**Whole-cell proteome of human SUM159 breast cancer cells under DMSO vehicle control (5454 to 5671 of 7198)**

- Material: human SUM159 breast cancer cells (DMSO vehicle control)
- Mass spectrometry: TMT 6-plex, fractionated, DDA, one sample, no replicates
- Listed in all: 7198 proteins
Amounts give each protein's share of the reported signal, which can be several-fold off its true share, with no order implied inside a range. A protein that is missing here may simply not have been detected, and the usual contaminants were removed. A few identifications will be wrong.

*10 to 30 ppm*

| gene | name |
| --- | --- |
| ACSS1 | Acetyl-coenzyme A synthetase 2-like, mitochondrial |
| AEBP2 | Zinc finger protein AEBP2 |
| AKR1B15 | Aldo-keto reductase family 1 member B15 |
| AKR1D1 | Aldo-keto reductase family 1 member D1 |
| ALAD | Delta-aminolevulinic acid dehydratase |
| ALKBH3 | Alpha-ketoglutarate-dependent dioxygenase alkB homolog 3 |
| APPL1 | DCC-interacting protein 13-alpha |
| ASF1A | Histone chaperone ASF1A |
| ASF1B | Histone chaperone ASF1B |
| ATG101 | Autophagy-related protein 101 |
| ATG2A | Autophagy-related protein 2 homolog A |
| ATP13A3 | Polyamine-transporting ATPase 13A3 |
| ATXN7L3B | Ataxin-7-like protein 3B |
| B4GALT4 | Beta-1,4-galactosyltransferase 4 |
| BAD | Bcl2-associated agonist of cell death |
| BDP1 | Transcription factor TFIIIB component B'' homolog |
| BIVM-ERCC5 | BIVM-ERCC5 readthrough |
| BORCS5 | BLOC-1-related complex subunit 5 |
| BSDC1 | BSD domain-containing protein 1 |
| C12orf43 | Chromosome 12 open reading frame 43, isoform CRA_a |
| C15orf39 | Uncharacterized protein C15orf39 |
| C1D | Nuclear nucleic acid-binding protein C1D |
| C2CD2L | Phospholipid transfer protein C2CD2L |
| C8orf82 | UPF0598 protein C8orf82 |
| CALCOCO1 | Calcium-binding and coiled-coil domain-containing protein 1 |
| CARHSP1 | Calcium-regulated heat-stable protein 1 |
| CCDC18 | Coiled-coil domain-containing protein 18 |
| CDC7 | Cell division cycle 7-related protein kinase |
| CDK10 | Cyclin-dependent kinase 10 |
| CFAP20 | Cilia- and flagella-associated protein 20 |
| CIB1 | Calcium and integrin-binding protein 1 |
| CLASRP | CLK4-associating serine/arginine rich protein |
| CLP1 | Polyribonucleotide 5'-hydroxyl-kinase Clp1 |
| COL18A1 | Collagen alpha-1(XVIII) chain |
| COQ3 | Ubiquinone biosynthesis O-methyltransferase, mitochondrial |
| CPNE7 | Copine-7 |
| CRIM1 | Cysteine-rich motor neuron 1 protein |
| CRLF2 | Cytokine receptor-like factor 2 |
| DCBLD1 | Discoidin, CUB and LCCL domain-containing protein 1 |
| DDAH2 | Putative hydrolase DDAH2 |
| DENND3 | DENN domain-containing protein 3 |
| DERL1 | Derlin-1 |
| DESI2 | Deubiquitinase DESI2 |
| DHX34 | Probable ATP-dependent RNA helicase DHX34 |
| DMXL2 | DmX-like protein 2 |
| DOCK8 | Dedicator of cytokinesis protein 8 |
| EDIL3 | EGF-like repeat and discoidin I-like domain-containing protein 3 |
| EEF1AKMT2 | EEF1A lysine methyltransferase 2 |
| EEFSEC | Selenocysteine-specific elongation factor |
| EFHD1 | EF-hand domain-containing protein D1 |
| EFNB1 | Ephrin-B1 |
| EFNB2 | Ephrin-B2 |
| EML1 | Echinoderm microtubule-associated protein-like 1 |
| ENDOG | Endonuclease G, mitochondrial |
| ENSEMBL:ENSBTAP00000038329 | (Bos taurus) 9 kDa protein |
| ERCC1 | DNA excision repair protein ERCC-1 |
| ERGIC2 | Endoplasmic reticulum-Golgi intermediate compartment protein 2 |
| ERICH1 | Glutamate-rich protein 1 |
| ESPL1 | Separin |
| FADS1 | Fatty acid desaturase 1 |
| FAM122B | Protein FAM122B |
| FAM76B | Protein FAM76B |
| FARS2 | Phenylalanine--tRNA ligase, mitochondrial |
| FBXO21 | F-box only protein 21 |
| FBXO7 | F-box only protein 7 |
| FDX1 | Adrenodoxin, mitochondrial |
| FLCN | Folliculin |
| FUCA2 | Plasma alpha-L-fucosidase |
| GAS2L3 | GAS2-like protein 3 |
| GATD1 | Glutamine amidotransferase-like class 1 domain-containing protein 1 |
| GCAT | 2-amino-3-ketobutyrate coenzyme A ligase, mitochondrial |
| GZF1 | GDNF-inducible zinc finger protein 1 |
| HAUS2 | HAUS augmin-like complex subunit 2 |
| HAX1 | HCLS1-associated protein X-1 |
| HELZ2 | 3'-5' exoribonuclease HELZ2 |
| HEMK2 | Methyltransferase HEMK2 |
| HJURP | Holliday junction recognition protein |
| HRAS | GTPase HRas |
| HSF1 | Heat shock factor protein 1 |
| HSP90AA4P | Putative heat shock protein HSP 90-alpha A4 |
| INO80 | Chromatin-remodeling ATPase INO80 |
| INO80C | INO80 complex subunit C |
| INTS15 | Integrator complex subunit 15 |
| IQCJ-SCHIP1 | Schwannomin-interacting protein 1 |
| IRF2 | Interferon regulatory factor 2 |
| ITFG2 | KICSTOR complex protein ITFG2 |
| ITGB5 | Integrin beta-5 |
| JRKL | Jerky protein homolog-like |
| KDM4A | Lysine-specific demethylase 4A |
| KLHDC4 | Kelch domain-containing protein 4 |
| KMT2C | Histone-lysine N-methyltransferase 2C |
| KRAS | GTPase KRas |
| L3MBTL2 | Lethal(3)malignant brain tumor-like protein 2 |
| LAMP2 | Lysosome-associated membrane glycoprotein 2 |
| LAMTOR2 | Ragulator complex protein LAMTOR2 |
| LDB1 | LIM domain-binding protein 1 |
| LENG1 | Leukocyte receptor cluster member 1 |
| LIFR | Leukemia inhibitory factor receptor |
| LPIN3 | Phosphatidate phosphatase LPIN3 |
| LYSMD2 | LysM and putative peptidoglycan-binding domain-containing protein 2 |
| MAPRE3 | Microtubule-associated protein RP/EB family member 3 |
| MBOAT2 | Membrane-bound glycerophospholipid O-acyltransferase 2 |
| METTL2B | tRNA N(3)-cytidine methyltransferase METTL2B |
| MLLT11 | Protein AF1q |
| MMP14 | Matrix metalloproteinase-14 |
| MOB2 | MOB kinase activator 2 |
| MTERF1 | Transcription termination factor 1, mitochondrial |
| MTRFR | Mitochondrial translation release factor in rescue |
| NAA20 | N-alpha-acetyltransferase 20 |
| NAB2 | NGFI-A-binding protein 2 |
| NCOA2 | Nuclear receptor coactivator 2 |
| NDUFS6 | NADH dehydrogenase [ubiquinone] iron-sulfur protein 6, mitochondrial |
| NEK4 | Serine/threonine-protein kinase Nek4 |
| NIBAN1 | Protein Niban 1 |
| NSL1 | Kinetochore-associated protein NSL1 homolog |
| NSUN4 | 5-cytosine rRNA methyltransferase NSUN4 |
| NUBP2 | Cytosolic Fe-S cluster assembly factor NUBP2 |
| OMA1 | Metalloendopeptidase OMA1, mitochondrial |
| OSBPL2 | Oxysterol-binding protein-related protein 2 |
| OTUD3 | OTU domain-containing protein 3 |
| OTUD5 | OTU domain-containing protein 5 |
| PAAT | ATPase PAAT |
| PABIR1 | PPP2R1A-PPP2R2A-interacting phosphatase regulator 1 |
| PCGF5 | Polycomb group RING finger protein 5 |
| PCIF1 | mRNA (2'-O-methyladenosine-N(6)-)-methyltransferase |
| PHC3 | Polyhomeotic-like protein 3 |
| PIMREG | Protein PIMREG |
| PIP4K2A | Phosphatidylinositol 5-phosphate 4-kinase type-2 alpha |
| PISD | Phosphatidylserine decarboxylase proenzyme, mitochondrial |
| PLEKHA6 | Pleckstrin homology domain-containing family A member 6 |
| PLEKHF2 | Pleckstrin homology domain-containing family F member 2 |
| POLE2 | DNA polymerase epsilon subunit 2 |
| POLI | DNA polymerase iota |
| POLK | DNA polymerase kappa |
| PPARD | Peroxisome proliferator-activated receptor delta |
| PPIP5K2 | Inositol hexakisphosphate and diphosphoinositol-pentakisphosphate kinase 2 |
| PPP1R11 | E3 ubiquitin-protein ligase PPP1R11 |
| PRELID1 | PRELI domain-containing protein 1, mitochondrial |
| PRICKLE3 | Prickle planar cell polarity protein 3 |
| PRKAB2 | 5'-AMP-activated protein kinase subunit beta-2 |
| PRPF40B | PRP40 pre-mRNA processing factor 40 homolog B (Yeast), isoform CRA_a |
| PTAR1 | Protein prenyltransferase alpha subunit repeat-containing protein 1 |
| PYROXD1 | Pyridine nucleotide-disulfide oxidoreductase domain-containing protein 1 |
| RAB36 | Ras-related protein Rab-36 |
| RAD51 | DNA repair protein RAD51 homolog 1 |
| RAVER2 | Ribonucleoprotein PTB-binding 2 |
| RBCK1 | RanBP-type and C3HC4-type zinc finger-containing protein 1 |
| RBM7 | RNA binding motif protein 7, isoform CRA_c |
| REEP3 | Receptor expression-enhancing protein 3 |
| RER1 | Protein RER1 |
| RIPK4 | Receptor-interacting serine/threonine-protein kinase 4 |
| RNASEH1 | Ribonuclease H1 |
| RNF126 | E3 ubiquitin-protein ligase RNF126 |
| RNF185 | E3 ubiquitin-protein ligase RNF185 |
| RPS19BP1 | Active regulator of SIRT1 |
| RSAD1 | Radical S-adenosyl methionine domain-containing protein 1, mitochondrial |
| RUNX1 | Runt-related transcription factor 1 |
| SAT2 | Thialysine N-epsilon-acetyltransferase |
| SATB2 | DNA-binding protein SATB2 |
| SCAPER | S phase cyclin A-associated protein in the endoplasmic reticulum |
| SCLT1 | Sodium channel and clathrin linker 1 |
| SFR1 | Swi5-dependent recombination DNA repair protein 1 homolog |
| SLC20A1 | Sodium-dependent phosphate transporter 1 |
| SLC6A8 | Sodium- and chloride-dependent creatine transporter 1 |
| SNX15 | Sorting nexin-15 |
| SNX30 | Sorting nexin-30 |
| SPATA20 | Spermatogenesis-associated protein 20 |
| SPINDOC | Spindlin interactor and repressor of chromatin-binding protein |
| STK35 | Serine/threonine-protein kinase 35 |
| STX2 | Syntaxin-2 |
| STYX | Serine/threonine/tyrosine-interacting protein |
| SUOX | Sulfite oxidase, mitochondrial |
| SUPT20H | Transcription factor SPT20 homolog |
| SURF4 | Surfeit locus protein 4 |
| SUV39H2 | Histone-lysine N-methyltransferase SUV39H2 |
| TAF6L | TAF6-like RNA polymerase II p300/CBP-associated factor-associated factor 65 kDa subunit 6L |
| TAF8 | Transcription initiation factor TFIID subunit 8 |
| TBL1X | F-box-like/WD repeat-containing protein TBL1X |
| TCIRG1 | V-type proton ATPase 116 kDa subunit a 3 |
| TEAD1 | Transcriptional enhancer factor TEF-1 |
| TEC | Tyrosine-protein kinase Tec |
| THUMPD2 | U6 snRNA (guanine-N(2))-methyltransferase THUMPD2 |
| TIFA | TRAF-interacting protein with FHA domain-containing protein A |
| TIMM29 | Mitochondrial import inner membrane translocase subunit Tim29 |
| TMEM51 | Transmembrane protein 51 |
| TMEM63B | Mechanosensitive cation channel TMEM63B |
| TOR3A | Torsin-3A |
| TPMT | Thiopurine S-methyltransferase |
| TRAF1 | TNF receptor-associated factor 1 |
| TRAF3IP2 | E3 ubiquitin ligase TRAF3IP2 |
| TRAM1 | Translocating chain-associated membrane protein 1 |
| TRERF1 | Breast cancer anti-estrogen resistance 2 |
| TRIM47 | E3 ubiquitin-protein ligase TRIM47 |
| TRMT13 | tRNA:m(4)X modification enzyme TRM13 homolog |
| TRMU | Mitochondrial tRNA-specific 2-thiouridylase 1 |
| TTC5 | Tetratricopeptide repeat protein 5 |
| TULP3 | Tubby-related protein 3 |
| UBA7 | Ubiquitin-like modifier-activating enzyme 7 |
| UBE3B | Ubiquitin-protein ligase E3B |
| UPRT | Uracil phosphoribosyltransferase homolog |
| USP54 | Ubiquitin carboxyl-terminal hydrolase 54 |
| VEZF1 | Vascular endothelial zinc finger 1 |
| VPS41 | Vacuolar protein sorting-associated protein 41 homolog |
| WDR13 | WD repeat-containing protein 13 |
| WDR7 | WD repeat-containing protein 7 |
| WEE1 | Wee1-like protein kinase |
| WRAP53 | Telomerase Cajal body protein 1 |
| XIAP | E3 ubiquitin-protein ligase XIAP |
| YIF1A | Protein YIF1A |
| ZCCHC3 | Zinc finger CCHC domain-containing protein 3 |
| ZFYVE9 | Zinc finger FYVE domain-containing protein 9 |
| ZHX1 | Zinc fingers and homeoboxes protein 1 |
| ZMIZ1 | Zinc finger MIZ domain-containing protein 1 |
| ZNF131 | Zinc finger protein 131 |
| ZNF148 | Zinc finger protein 148 |
| ZNF385B | Zinc finger protein 385B |
| ZNF48 | Zinc finger protein 48 |
| ZNHIT3 | Zinc finger HIT domain-containing protein 3 |